WD_REPEATS_REGION domain-containing protein (AAMP) in Gallus gallus

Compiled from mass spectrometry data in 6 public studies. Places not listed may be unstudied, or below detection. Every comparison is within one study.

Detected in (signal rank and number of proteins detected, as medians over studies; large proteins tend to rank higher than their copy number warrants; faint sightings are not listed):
DT40 cells | #1900 of 5100 (2 studies, 1600 to 2300)
bursa of Fabricius (Gallus gallus with Reticuloendotheliosis virus) | #2200 of 5600 (1 study)
chondrogenic micromass culture | #2700 of 5900 (1 study)
midbrain | #2800 of 5800 (1 study)

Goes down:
day 15 vs day 1 of chondrogenic culture [chondrogenic micromass cultures from chicken embryonic limb bud chondroprogenitor cells]: 1.5× (n=3)

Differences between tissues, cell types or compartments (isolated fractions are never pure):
migrasomes (collagen) vs cell body [Gallus gallus embryo cells]: 1.4× lower (n=3)